Title: Protein content of mitochondria isolated from wild-type human HEK293 cells [1-265 of 4243]

Mitochondria were isolated from untreated, wild-type human HEK293 cells and their proteins measured by label-free mass spectrometry. These cells were the parental line for a study of the small TIM chaperones Tim8a, Tim8b and Tim13, which sit in the intermembrane space and are proposed to help assemble cytochrome c oxidase (Complex IV).

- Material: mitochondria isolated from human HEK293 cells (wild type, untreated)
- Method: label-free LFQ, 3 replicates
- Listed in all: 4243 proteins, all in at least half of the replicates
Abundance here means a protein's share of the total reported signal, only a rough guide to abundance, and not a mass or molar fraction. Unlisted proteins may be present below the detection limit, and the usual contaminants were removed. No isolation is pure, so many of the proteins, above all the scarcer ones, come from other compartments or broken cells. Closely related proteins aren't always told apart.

60 kDa heat shock protein, mitochondrial (HSPD1): 3.6%, annotated in: mitochondrion; ATP synthase F(1) complex subunit beta, mitochondrial (ATP5F1B): 2.2%, annotated in: mitochondrion; ATP synthase F(1) complex subunit alpha, mitochondrial (ATP5F1A): 1.9%, annotated in: mitochondrion and cell membrane; Malate dehydrogenase, mitochondrial (MDH2): 1.6%, annotated in: mitochondrion; Stress-70 protein, mitochondrial (HSPA9): 1.6%, annotated in: mitochondrion and nucleus; ADP/ATP translocase 2 (SLC25A5): 1.4%, annotated in: mitochondrion and membrane; Pyruvate kinase PKM (PKM): 1.2%, annotated in: cytoplasm and nucleus; Ornithine aminotransferase, mitochondrial (OAT): 1.2%, annotated in: mitochondrion; Serine hydroxymethyltransferase, mitochondrial (SHMT2): 1.2%, annotated in: mitochondrion and cytoplasm; 10 kDa heat shock protein, mitochondrial (HSPE1): 1.2%, annotated in: mitochondrion; Actin, cytoplasmic 2 (ACTG1): 1.2%, annotated in: cytoplasm and cytoskeleton; Non-selective voltage-gated ion channel VDAC1 (VDAC1): 1.1%, annotated in: mitochondrion and cell membrane; Leucine-rich PPR motif-containing protein, mitochondrial (LRPPRC): 1.1%, annotated in: mitochondrion and nucleus; Prohibitin 1 (PHB1): 1%, annotated in: mitochondrion and nucleus; Citrate synthase, mitochondrial (CS): 0.84%, annotated in: mitochondrion; Elongation factor Tu, mitochondrial (TUFM): 0.83%, annotated in: mitochondrion; Prohibitin-2 (PHB2): 0.76%, annotated in: mitochondrion and cytoplasm; Heat shock protein 75 kDa, mitochondrial (TRAP1): 0.73%, annotated in: mitochondrion; Non-selective voltage-gated ion channel VDAC2 (VDAC2): 0.72%, annotated in: mitochondrion and membrane.
Thioredoxin-dependent peroxide reductase, mitochondrial (PRDX3): 0.7%, annotated in: mitochondrion and cytoplasm; Glyceraldehyde-3-phosphate dehydrogenase (GAPDH): 0.69%, annotated in: cytoplasm and cytosol; Delta-1-pyrroline-5-carboxylate synthase (ALDH18A1): 0.65%, annotated in: mitochondrion; Endoplasmin (HSP90B1): 0.64%, annotated in: endoplasmic reticulum and sarcoplasmic reticulum lumen; Glutamate dehydrogenase 1, mitochondrial (GLUD1/GLUD2): 0.48%, annotated in: mitochondrion and endoplasmic reticulum; Aspartate aminotransferase, mitochondrial (GOT2): 0.48%, annotated in: mitochondrion and cell membrane; Elongation factor 1-alpha 1 (EEF1A1/EEF1A1P5): 0.48%, annotated in: cytoplasm and nucleus; Adenylate kinase 2, mitochondrial (AK2): 0.44%, annotated in: mitochondrion; Complement component 1 Q subcomponent-binding protein, mitochondrial (C1QBP): 0.44%, annotated in: mitochondrion and nucleus; Heat shock 70 kDa protein 1B (HSPA1B/HSPA1A): 0.41%, annotated in: cytoplasm and cytoskeleton; Lon protease homolog, mitochondrial (LONP1): 0.41%, annotated in: mitochondrion; Endoplasmic reticulum chaperone BiP (HSPA5): 0.38%, annotated in: endoplasmic reticulum and melanosome; Trifunctional enzyme subunit alpha, mitochondrial (HADHA): 0.38%, annotated in: mitochondrion; Succinate dehydrogenase [ubiquinone] flavoprotein subunit, mitochondrial (SDHA): 0.37%, annotated in: mitochondrion; Sodium/potassium-transporting ATPase subunit alpha-1 (ATP1A1): 0.37%, annotated in: cell membrane and basolateral cell membrane; Protein disulfide-isomerase A3 (PDIA3): 0.37%, annotated in: endoplasmic reticulum and melanosome; Alpha-actinin-4 (ACTN4): 0.34%, annotated in: nucleus and cytoplasm; Non-selective voltage-gated ion channel VDAC3 (VDAC3): 0.34%, annotated in: mitochondrion and membrane; Solute carrier family 25 member 3 (SLC25A3): 0.32%, annotated in: mitochondrion.
Calnexin (CANX): 0.31%, annotated in: endoplasmic reticulum and mitochondrion; Neutral alpha-glucosidase AB (GANAB): 0.31%, annotated in: endoplasmic reticulum and Golgi; Elongation factor 2 (EEF2): 0.29%, annotated in: cytoplasm and nucleus; Cytochrome c oxidase subunit 5A, mitochondrial (COX5A): 0.28%, annotated in: mitochondrion; Myosin-9 (MYH9): 0.28%, annotated in: cytoplasm and cytoskeleton; 3-hydroxyacyl-CoA dehydrogenase type-2 (HSD17B10): 0.28%, annotated in: mitochondrion; Apoptosis-inducing factor 1, mitochondrial (AIFM1): 0.28%, annotated in: mitochondrion and cytoplasm; MICOS complex subunit MIC60 (IMMT): 0.28%, annotated in: mitochondrion; Cytochrome b-c1 complex subunit 2, mitochondrial (UQCRC2): 0.27%, annotated in: mitochondrion; Acetyl-CoA acetyltransferase, mitochondrial (ACAT1): 0.27%, annotated in: mitochondrion; Protein disulfide-isomerase (P4HB): 0.27%, annotated in: endoplasmic reticulum and melanosome; Cytochrome c oxidase subunit 4 isoform 1, mitochondrial (COX4I1): 0.27%, annotated in: mitochondrion; ATP synthase peripheral stalk subunit OSCP, mitochondrial (ATP5PO): 0.27%, annotated in: mitochondrion; Enoyl-CoA hydratase, mitochondrial (ECHS1): 0.27%, annotated in: mitochondrion; Annexin A2 (ANXA2/ANXA2P2): 0.26%, annotated in: secreted and extracellular space; Cytochrome b-c1 complex subunit 1, mitochondrial (UQCRC1): 0.26%, annotated in: mitochondrion; Alpha-enolase (ENO1): 0.26%, annotated in: cytoplasm and cell membrane; Calreticulin (CALR): 0.26%, annotated in: endoplasmic reticulum and cytoplasm; Spectrin alpha chain, non-erythrocytic 1 (SPTAN1): 0.25%, annotated in: cytoplasm and cytoskeleton.
Peptidyl-prolyl cis-trans isomerase A (PPIA): 0.25%, annotated in: cytoplasm and secreted; Histone H3.3 (H3-3A): 0.25%, annotated in: nucleus and chromosome; Aconitate hydratase, mitochondrial (ACO2): 0.25%, annotated in: mitochondrion; Electron transfer flavoprotein subunit alpha, mitochondrial (ETFA): 0.25%, annotated in: mitochondrion; Transcription factor A, mitochondrial (TFAM): 0.24%, annotated in: mitochondrion; Cytoplasmic dynein 1 heavy chain 1 (DYNC1H1): 0.24%, annotated in: cytoplasm and cytoskeleton; Tubulin alpha-1B chain (TUBA1B/TUBA4A): 0.24%, annotated in: cytoplasm and cytoskeleton; Fructose-bisphosphate aldolase A (ALDOA): 0.23%, annotated in: cytoplasm and myofibril; Leucine-rich repeat-containing protein 59 (LRRC59): 0.23%, annotated in: microsome membrane and endoplasmic reticulum; Poly [ADP-ribose] polymerase 1 (PARP1): 0.23%, annotated in: chromosome and nucleus; ATPase family AAA domain-containing protein 3B (ATAD3B): 0.22%, annotated in: mitochondrion; Heat shock protein HSP 90-alpha (HSP90AA1): 0.22%, annotated in: nucleus and cytoplasm; ATP synthase F(1) complex subunit gamma, mitochondrial (ATP5F1C): 0.22%, annotated in: mitochondrion; Isoleucine--tRNA ligase, mitochondrial (IARS2): 0.22%, annotated in: mitochondrion; Peroxiredoxin-1 (PRDX1): 0.22%, annotated in: cytoplasm and melanosome; Glycerol kinase (GK/GK3): 0.22%, annotated in: mitochondrion and nucleus; Spectrin beta chain, non-erythrocytic 1 (SPTBN1): 0.22%, annotated in: cytoplasm and cytoskeleton; Moesin (MSN): 0.21%, annotated in: cell membrane and cytoplasm; ADP/ATP translocase 3 (SLC25A6): 0.21%, annotated in: mitochondrion and membrane.
ATP synthase peripheral stalk subunit d, mitochondrial (ATP5PD): 0.21%, annotated in: mitochondrion; Histone H1.2 (H1-2): 0.21%, annotated in: nucleus and chromosome; Trifunctional enzyme subunit beta, mitochondrial (HADHB): 0.2%, annotated in: mitochondrion and endoplasmic reticulum; Isocitrate dehydrogenase [NAD] subunit alpha, mitochondrial (IDH3A): 0.2%, annotated in: mitochondrion; Tricarboxylate transport protein, mitochondrial (SLC25A1): 0.2%, annotated in: mitochondrion; Heat shock cognate 71 kDa protein (HSPA8): 0.2%, annotated in: cytoplasm and melanosome; Aspartate--tRNA ligase, mitochondrial (DARS2): 0.2%, annotated in: mitochondrion; Electron transfer flavoprotein subunit beta (ETFB): 0.2%, annotated in: mitochondrion; Vimentin (VIM): 0.19%, annotated in: cytoplasm and cytoskeleton; Presequence protease, mitochondrial (PITRM1): 0.19%, annotated in: mitochondrion; Delta(3,5)-Delta(2,4)-dienoyl-CoA isomerase, mitochondrial (ECH1): 0.19%, annotated in: mitochondrion and peroxisome; Pyruvate dehydrogenase E1 component subunit alpha, somatic form, mitochondrial (PDHA1): 0.19%, annotated in: mitochondrion; Tubulin beta-4B chain (TUBB4B): 0.19%, annotated in: cytoplasm and cytoskeleton; Heterogeneous nuclear ribonucleoprotein A1 (HNRNPA1/HNRNPA1L2): 0.19%, annotated in: nucleus and cytoplasm; Monofunctional C1-tetrahydrofolate synthase, mitochondrial (MTHFD1L): 0.19%, annotated in: mitochondrion; Actin, alpha cardiac muscle 1 (ACTC1/ACTA1/ACTG2/…): 0.19%, annotated in: cytoplasm and cytoskeleton; Glutamine amidotransferase-like class 1 domain-containing protein 3, mitochondrial (GATD3): 0.19%, annotated in: mitochondrion; Serine/threonine-protein phosphatase PGAM5, mitochondrial (PGAM5): 0.19%, annotated in: mitochondrion; 3-ketoacyl-CoA thiolase, mitochondrial (ACAA2): 0.18%, annotated in: mitochondrion.
Sideroflexin-1 (SFXN1): 0.18%, annotated in: mitochondrion; Isocitrate dehydrogenase [NAD] subunit beta, mitochondrial (IDH3B): 0.18%, annotated in: mitochondrion; Peptidyl-prolyl cis-trans isomerase F, mitochondrial (PPIF): 0.18%, annotated in: mitochondrion; Mitochondrial import inner membrane translocase subunit TIM50 (TIMM50): 0.18%, annotated in: mitochondrion and nucleus; Cytochrome c oxidase subunit 6B1 (COX6B1): 0.17%, annotated in: mitochondrion; Peptidyl-prolyl cis-trans isomerase B (PPIB): 0.17%, annotated in: virion and endoplasmic reticulum; ATP-dependent RNA helicase DHX30 (DHX30): 0.17%, annotated in: cytoplasm and mitochondrion; Sarcoplasmic/endoplasmic reticulum calcium ATPase 2 (ATP2A2): 0.17%, annotated in: endoplasmic reticulum and sarcoplasmic reticulum membrane; Dolichyl-diphosphooligosaccharide--protein glycosyltransferase subunit 1 (RPN1): 0.17%, annotated in: endoplasmic reticulum and melanosome; Mitochondrial import inner membrane translocase subunit TIM44 (TIMM44): 0.17%, annotated in: mitochondrion; Mitochondrial-processing peptidase subunit alpha (PMPCA): 0.17%, annotated in: mitochondrion; NAD-dependent malic enzyme, mitochondrial (ME2): 0.16%, annotated in: mitochondrion; Cytochrome c (CYCS): 0.16%, annotated in: mitochondrion; Single-stranded DNA-binding protein, mitochondrial (SSBP1): 0.16%, annotated in: mitochondrion; Aldehyde dehydrogenase, mitochondrial (ALDH2): 0.16%, annotated in: mitochondrion; Myosin-10 (MYH10): 0.16%, annotated in: cell projection and lamellipodium; Pyruvate dehydrogenase E1 component subunit beta, mitochondrial (PDHB): 0.16%, annotated in: mitochondrion; NADH dehydrogenase [ubiquinone] iron-sulfur protein 2, mitochondrial (NDUFS2): 0.16%, annotated in: mitochondrion; NAD(P) transhydrogenase, mitochondrial (NNT): 0.15%, annotated in: mitochondrion.
Ezrin (EZR): 0.15%, annotated in: apical cell membrane and cell projection; G-rich sequence factor 1 (GRSF1): 0.15%, annotated in: mitochondrion and cytoplasm; ATP synthase peripheral stalk subunit b, mitochondrial (ATP5PB): 0.15%, annotated in: mitochondrion; Polyribonucleotide nucleotidyltransferase 1, mitochondrial (PNPT1): 0.15%, annotated in: cytoplasm and mitochondrion; Peroxisomal multifunctional enzyme type 2 (HSD17B4): 0.15%, annotated in: peroxisome; Mitochondrial-processing peptidase subunit beta (PMPCB): 0.15%, annotated in: mitochondrion; Heterogeneous nuclear ribonucleoproteins A2/B1 (HNRNPA2B1): 0.15%, annotated in: nucleus and nucleoplasm; Dihydrolipoyllysine-residue acetyltransferase component of pyruvate dehydrogenase complex, mitochondrial (DLAT): 0.14%, annotated in: mitochondrion; Cytochrome c oxidase subunit 5B, mitochondrial (COX5B): 0.14%, annotated in: mitochondrion; Succinate dehydrogenase [ubiquinone] iron-sulfur subunit, mitochondrial (SDHB): 0.14%, annotated in: mitochondrion; SRA stem-loop-interacting RNA-binding protein, mitochondrial (SLIRP): 0.14%, annotated in: mitochondrion and nucleus; Pyrroline-5-carboxylate reductase 2 (PYCR2): 0.14%, annotated in: cytoplasm and mitochondrion; 2-oxoglutarate dehydrogenase complex component E1 (OGDH): 0.14%, annotated in: mitochondrion and nucleus; Mitochondrial 2-oxoglutarate/malate carrier protein (SLC25A11): 0.14%, annotated in: mitochondrion; NADH-ubiquinone oxidoreductase 75 kDa subunit, mitochondrial (NDUFS1): 0.13%, annotated in: mitochondrion; Creatine kinase U-type, mitochondrial (CKMT1A): 0.13%, annotated in: mitochondrion; GrpE protein homolog 1, mitochondrial (GRPEL1): 0.13%, annotated in: mitochondrion; Mitochondrial import receptor subunit TOM70 (TOMM70): 0.13%, annotated in: mitochondrion; Stomatin-like protein 2, mitochondrial (STOML2): 0.13%, annotated in: cell membrane and mitochondrion.
ATPase family AAA domain-containing protein 3A (ATAD3A): 0.13%, annotated in: mitochondrion; Glutaminase kidney isoform, mitochondrial (GLS): 0.13%, annotated in: mitochondrion and cytoplasm; Clathrin heavy chain 1 (CLTC): 0.13%, annotated in: cytoplasmic vesicle membrane and membrane; Electrogenic aspartate/glutamate antiporter SLC25A13, mitochondrial (SLC25A13): 0.13%, annotated in: mitochondrion; Acylglycerol kinase, mitochondrial (AGK): 0.13%, annotated in: mitochondrion; Calmodulin-3 (CALM3/CALM2/CALM1): 0.12%, annotated in: cytoplasm and cytoskeleton; Cytochrome c1, heme protein, mitochondrial (CYC1): 0.12%, annotated in: mitochondrion; Polymerase delta-interacting protein 2 (POLDIP2): 0.12%, annotated in: mitochondrion and nucleus; Medium-chain specific acyl-CoA dehydrogenase, mitochondrial (ACADM): 0.12%, annotated in: mitochondrion; NADH dehydrogenase [ubiquinone] iron-sulfur protein 3, mitochondrial (NDUFS3): 0.12%, annotated in: mitochondrion; Small ribosomal subunit protein mS39 (PTCD3): 0.12%, annotated in: mitochondrion; Amino acid transporter heavy chain SLC3A2 (SLC3A2): 0.12%, annotated in: apical cell membrane and cell membrane; Serine--tRNA ligase, mitochondrial (SARS2): 0.12%, annotated in: mitochondrion; Dynamin-like GTPase OPA1, mitochondrial (OPA1): 0.12%, annotated in: mitochondrion; Acyl-coenzyme A diphosphatase NUDT19 (NUDT19): 0.12%, annotated in: peroxisome; ATP synthase F(1) complex subunit delta, mitochondrial (ATP5F1D): 0.12%, annotated in: mitochondrion; Filamin-A (FLNA): 0.12%, annotated in: cytoplasm and cell cortex; Heterogeneous nuclear ribonucleoprotein U (HNRNPU): 0.12%, annotated in: nucleus and chromosome; Aldehyde dehydrogenase X, mitochondrial (ALDH1B1): 0.12%, annotated in: mitochondrion.
Fatty acid synthase (FASN): 0.12%, annotated in: cytoplasm and melanosome; Dihydrolipoyl dehydrogenase, mitochondrial (DLD): 0.12%, annotated in: mitochondrion and nucleus; tRNA methyltransferase 10 homolog C (TRMT10C): 0.11%, annotated in: mitochondrion; Cytochrome b-c1 complex subunit Rieske, mitochondrial (UQCRFS1/UQCRFS1P1): 0.11%, annotated in: mitochondrion; Hydroxyacyl-coenzyme A dehydrogenase, mitochondrial (HADH): 0.11%, annotated in: mitochondrion; Bifunctional methylenetetrahydrofolate dehydrogenase/cyclohydrolase, mitochondrial (MTHFD2): 0.11%, annotated in: mitochondrion; Succinyl-CoA:3-ketoacid coenzyme A transferase 1, mitochondrial (OXCT1): 0.11%, annotated in: mitochondrion; High mobility group protein B1 (HMGB1): 0.11%, annotated in: nucleus and chromosome; Mitochondrial proton/calcium exchanger protein (LETM1): 0.11%, annotated in: mitochondrion; FAST kinase domain-containing protein 4 (TBRG4): 0.11%, annotated in: mitochondrion; Protein disulfide-isomerase A4 (PDIA4): 0.11%, annotated in: endoplasmic reticulum and melanosome; Elongation factor Ts, mitochondrial (TSFM): 0.11%, annotated in: mitochondrion; Insulin receptor substrate 4 (IRS4): 0.11%, annotated in: cell membrane; Creatine kinase B-type (CKB): 0.11%, annotated in: cytoplasm and cytosol; Protein disulfide-isomerase A6 (PDIA6): 0.11%, annotated in: endoplasmic reticulum and cell membrane; Alpha-galactosidase A (GLA): 0.11%, annotated in: lysosome; Dolichyl-diphosphooligosaccharide--protein glycosyltransferase subunit 2 (RPN2): 0.11%, annotated in: endoplasmic reticulum; Large ribosomal subunit protein bL12m (MRPL12): 0.11%, annotated in: mitochondrion; Staphylococcal nuclease domain-containing protein 1 (SND1): 0.11%, annotated in: cytoplasm and nucleus.
Cytoskeleton-associated protein 4 (CKAP4): 0.11%, annotated in: endoplasmic reticulum and cell membrane; Cofilin-1 (CFL1): 0.11%, annotated in: nucleus and cytoplasm; Succinate--CoA ligase [ADP-forming] subunit beta, mitochondrial (SUCLA2): 0.11%, annotated in: mitochondrion; Alpha-aminoadipic semialdehyde dehydrogenase (ALDH7A1): 0.1%, annotated in: cytoplasm and cytosol; Oxygen-dependent coproporphyrinogen-III oxidase, mitochondrial (CPOX): 0.1%, annotated in: mitochondrion; Ras GTPase-activating-like protein IQGAP1 (IQGAP1): 0.1%, annotated in: cell membrane and nucleus; Cytochrome c oxidase subunit 6C (COX6C): 0.1%, annotated in: mitochondrion; Mitochondrial inner membrane m-AAA protease component AFG3L2 (AFG3L2): 0.1%, annotated in: mitochondrion; ATP-dependent clpX-like chaperone, mitochondrial (CLPX): 0.1%, annotated in: mitochondrion; Neuroblast differentiation-associated protein AHNAK (AHNAK): 0.1%, annotated in: nucleus; Tyrosine--tRNA ligase, mitochondrial (YARS2): 0.1%, annotated in: mitochondrion; NADH dehydrogenase [ubiquinone] 1 alpha subcomplex subunit 9, mitochondrial (NDUFA9): 0.1%, annotated in: mitochondrion; Small ribosomal subunit protein mS22 (MRPS22): 0.1%, annotated in: mitochondrion; L-lactate dehydrogenase B chain (LDHB): 0.099%, annotated in: cytoplasm and mitochondrion; ATP synthase F(0) complex subunit g, mitochondrial (ATP5MG): 0.097%, annotated in: mitochondrion; Translational activator of cytochrome c oxidase 1 (TACO1): 0.097%, annotated in: mitochondrion; Elongation factor G, mitochondrial (GFM1): 0.096%, annotated in: mitochondrion; Glycerol-3-phosphate dehydrogenase, mitochondrial (GPD2): 0.095%, annotated in: mitochondrion; NADH dehydrogenase [ubiquinone] 1 alpha subcomplex subunit 5 (NDUFA5): 0.095%, annotated in: mitochondrion.
Dihydrolipoyllysine-residue succinyltransferase component of 2-oxoglutarate dehydrogenase complex, mitochondrial (DLST): 0.094%, annotated in: mitochondrion and nucleus; Mitochondrial import receptor subunit TOM40 homolog (TOMM40): 0.094%, annotated in: mitochondrion; Branched-chain-amino-acid aminotransferase, mitochondrial (BCAT2): 0.094%, annotated in: mitochondrion; Large ribosomal subunit protein mL39 (MRPL39): 0.094%, annotated in: mitochondrion; Basigin (BSG): 0.094%, annotated in: melanosome and cell membrane; Small ribosomal subunit protein mS27 (MRPS27): 0.094%, annotated in: cytoplasm and mitochondrion; 14-3-3 protein epsilon (YWHAE): 0.094%, annotated in: nucleus and cytoplasm; ATP synthase peripheral stalk subunit F6, mitochondrial (ATP5PF): 0.093%, annotated in: mitochondrion; NADH dehydrogenase [ubiquinone] flavoprotein 1, mitochondrial (NDUFV1): 0.093%, annotated in: mitochondrion; GTP-binding nuclear protein Ran (RAN): 0.093%, annotated in: nucleus and cytoplasm; Sodium/potassium-transporting ATPase subunit beta-3 (ATP1B3): 0.092%, annotated in: apical cell membrane and basolateral cell membrane; Carnitine O-palmitoyltransferase 2, mitochondrial (CPT2): 0.092%, annotated in: mitochondrion; Small ribosomal subunit protein mS29 (DAP3): 0.091%, annotated in: mitochondrion; Fumarate hydratase, mitochondrial (FH): 0.09%, annotated in: mitochondrion and cytoplasm; NADH-cytochrome b5 reductase 3 (CYB5R3): 0.09%, annotated in: endoplasmic reticulum and mitochondrion; Guanine nucleotide-binding protein G(I)/G(S)/G(T) subunit beta-1 (GNB1): 0.089%; Large ribosomal subunit protein mL37 (MRPL37): 0.089%, annotated in: mitochondrion; Glucose-6-phosphate isomerase (GPI): 0.089%, annotated in: cytoplasm and secreted; Methylcrotonoyl-CoA carboxylase beta chain, mitochondrial (MCCC2): 0.089%, annotated in: mitochondrion.
Myosin light polypeptide 6 (MYL6): 0.089%; Neutral amino acid transporter B(0) (SLC1A5): 0.088%, annotated in: cell membrane and melanosome; Alpha-aminoadipic semialdehyde synthase, mitochondrial (AASS): 0.088%, annotated in: mitochondrion; Cytochrome c oxidase subunit 2 (MT-CO2): 0.088%, annotated in: mitochondrion; T-complex protein 1 subunit beta (CCT2): 0.087%, annotated in: cytoplasm; NADH dehydrogenase [ubiquinone] 1 alpha subcomplex subunit 8 (NDUFA8): 0.086%, annotated in: mitochondrion; Protein NipSnap homolog 1 (NIPSNAP1): 0.086%, annotated in: mitochondrion; Large ribosomal subunit protein uL4 (RPL4): 0.086%, annotated in: cytoplasm; Dolichyl-diphosphooligosaccharide--protein glycosyltransferase 48 kDa subunit (DDOST): 0.085%, annotated in: endoplasmic reticulum; ATP synthase F(0) complex subunit e, mitochondrial (ATP5ME): 0.085%, annotated in: mitochondrion; T-complex protein 1 subunit theta (CCT8): 0.084%, annotated in: cytoplasm and cytoskeleton; Band 4.1-like protein 2 (EPB41L2): 0.084%, annotated in: cytoplasm and cytoskeleton; Very-long-chain (3R)-3-hydroxyacyl-CoA dehydratase 3 (HACD3): 0.084%, annotated in: endoplasmic reticulum; Mitochondrial disaggregase (CLPB): 0.083%, annotated in: mitochondrion; Mitochondrial import inner membrane translocase subunit Tim13 (TIMM13): 0.083%, annotated in: mitochondrion; Eukaryotic initiation factor 4A-I (EIF4A1): 0.082%, annotated in: cytoplasm and perinuclear region; Eukaryotic translation initiation factor 5A-1 (EIF5A/EIF5AL1): 0.081%, annotated in: cytoplasm and nucleus; Peroxiredoxin-4 (PRDX4): 0.08%, annotated in: cytoplasm and endoplasmic reticulum; Cytochrome b-c1 complex subunit 7 (UQCRB): 0.08%, annotated in: mitochondrion.
Heat shock protein HSP 90-beta (HSP90AB1): 0.08%, annotated in: cytoplasm and melanosome; Glucosidase 2 subunit beta (PRKCSH): 0.079%, annotated in: endoplasmic reticulum; Polyadenylate-binding protein 1 (PABPC1/PABPC3): 0.079%, annotated in: cytoplasm and stress granule; Ras-related protein Rab-7a (RAB7A): 0.079%, annotated in: cytoplasmic vesicle and phagosome membrane; Large ribosomal subunit protein uL4m (MRPL4): 0.079%, annotated in: mitochondrion; Cytosol aminopeptidase (LAP3): 0.079%, annotated in: cytoplasm; Small ribosomal subunit protein uS7m (MRPS7): 0.078%, annotated in: mitochondrion; Nucleoside diphosphate kinase B (NME2/NME2P1): 0.078%, annotated in: cytoplasm and cell projection; Membrane-associated progesterone receptor component 1 (PGRMC1): 0.077%, annotated in: microsome membrane and smooth endoplasmic reticulum membrane; Isovaleryl-CoA dehydrogenase, mitochondrial (IVD): 0.077%, annotated in: mitochondrion; T-complex protein 1 subunit gamma (CCT3): 0.077%, annotated in: cytoplasm; Transitional endoplasmic reticulum ATPase (VCP): 0.076%, annotated in: cytoplasm and cytosol; Acyl carrier protein, mitochondrial (NDUFAB1): 0.076%, annotated in: mitochondrion; T-complex protein 1 subunit epsilon (CCT5): 0.075%, annotated in: cytoplasm and cytoskeleton; Small ribosomal subunit protein RACK1 (RACK1): 0.075%, annotated in: cell membrane and cytoplasm; Transferrin receptor protein 1 (TFRC): 0.075%, annotated in: cell membrane and melanosome; Haloacid dehalogenase-like hydrolase domain-containing 5 (HDHD5): 0.073%; Cytochrome c oxidase subunit 6A1, mitochondrial (COX6A1): 0.073%, annotated in: mitochondrion; Isocitrate dehydrogenase [NAD] subunit gamma, mitochondrial (IDH3G): 0.073%, annotated in: mitochondrion.
Guanine nucleotide-binding protein G(s) subunit alpha isoforms XLas (GNAS): 0.072%, annotated in: cell membrane and apical cell membrane; Heterogeneous nuclear ribonucleoproteins C1/C2 (HNRNPC): 0.072%, annotated in: nucleus; Outer mitochondrial transmembrane helix translocase (ATAD1): 0.071%, annotated in: mitochondrion and peroxisome; Large ribosomal subunit protein eL6 (RPL6): 0.071%, annotated in: cytoplasm and cytosol; Protein NipSnap homolog 2 (NIPSNAP2): 0.071%, annotated in: mitochondrion; Very long-chain specific acyl-CoA dehydrogenase, mitochondrial (ACADVL): 0.07%, annotated in: mitochondrion; Protein SCO1 homolog, mitochondrial (SCO1): 0.07%, annotated in: mitochondrion; Large ribosomal subunit protein uL15m (MRPL15): 0.07%, annotated in: mitochondrion; Large ribosomal subunit protein eL8 (RPL7A): 0.07%, annotated in: cytoplasm; HLA class I histocompatibility antigen, A alpha chain (HLA-A): 0.07%, annotated in: cell membrane and endoplasmic reticulum; Ras-related C3 botulinum toxin substrate 1 (RAC1): 0.07%, annotated in: cell membrane and melanosome; Mitochondrial dicarboxylate carrier (SLC25A10): 0.069%, annotated in: mitochondrion; NADH dehydrogenase [ubiquinone] 1 alpha subcomplex subunit 13 (NDUFA13): 0.069%, annotated in: mitochondrion and nucleus; E3 SUMO-protein ligase RanBP2 (RANBP2): 0.068%, annotated in: nucleus and nuclear pore complex; Kinectin (KTN1): 0.068%, annotated in: endoplasmic reticulum; Zinc phosphodiesterase ELAC protein 2 (ELAC2): 0.068%, annotated in: mitochondrion and nucleus; Heterogeneous nuclear ribonucleoprotein M (HNRNPM): 0.068%, annotated in: nucleus and nucleolus; AP-2 complex subunit beta (AP2B1): 0.068%, annotated in: cell membrane and membrane.

Mitochondrial chaperones (HSPD1, HSPA9, HSPE1), ATP synthase F1 subunits and matrix enzymes such as MDH2, citrate synthase and OAT lead the list, as expected for this organelle. The preparation is not pure: glycolytic enzymes, actin and endoplasmic reticulum proteins such as endoplasmin, BiP and calnexin also rank high, so it should be read as a mitochondria-enriched fraction. Values are each protein's share of the total measured signal, not absolute amounts.